**Gallus gallus NHERF1, Na(+)/H(+) exchange regulatory cofactor NHE-RF1 [Q5ZM14]**

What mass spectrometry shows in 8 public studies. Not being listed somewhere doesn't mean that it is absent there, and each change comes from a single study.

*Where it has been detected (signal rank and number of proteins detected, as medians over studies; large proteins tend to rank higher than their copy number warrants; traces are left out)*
liver — no. 330 of 3300 (2 studies, 270 to 400)
DT40 cells — no. 440 of 5100 (2 studies, 230 to 650)
midbrain — no. 510 of 5800 (1 study)
brain — no. 1300 of 6300 (1 study)
upper beak epithelium — no. 720 of 1500 (1 study)
bursa of Fabricius (Gallus gallus with Reticuloendotheliosis virus) — no. 1600 of 5600 (1 study)

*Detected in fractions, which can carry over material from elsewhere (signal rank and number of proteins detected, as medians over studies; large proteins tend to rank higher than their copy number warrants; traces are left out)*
DT40 cells, chromatin — no. 950 of 4200 (1 study)

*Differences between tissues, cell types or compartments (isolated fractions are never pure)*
egg tooth vs upper beak epithelium — Gallus gallus — 18-fold lower (n=3)